**Asb1, Ankyrin repeat and SOCS box protein 1, Mus musculus**

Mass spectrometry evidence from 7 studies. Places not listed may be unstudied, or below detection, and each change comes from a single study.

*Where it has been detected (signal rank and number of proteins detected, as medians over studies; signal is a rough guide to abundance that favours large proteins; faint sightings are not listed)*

• reticulocytes; no. 1200 of 2000 (1 study)
• primary neurons; no. 3500 of 9200 (1 study)
• hippocampal neurons; no. 4500 of 8000 (1 study)
• testis; no. 4900 of 8400 (1 study)
• cortical neurons; no. 5000 of 8600 (1 study)

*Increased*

• zygotene vs leptotene spermatocytes [sorted male germ cells from mouse testis]: 2.1× (n=3)

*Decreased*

• Maea conditional knockout vs wild type [sorted blood reticulocytes of mice]: 1.6× (n=3)
• Ypel5 conditional knockout vs wild type [sorted blood reticulocytes of mice]: 1.4× (n=3)

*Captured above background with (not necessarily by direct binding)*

• APEX2-CDK3 proximity labeling vs control AAV [biotin-phenol proximity-labeled streptavidin pull-downs from AAV-infected primary mouse cortical neurons]: 7.3× (n=3)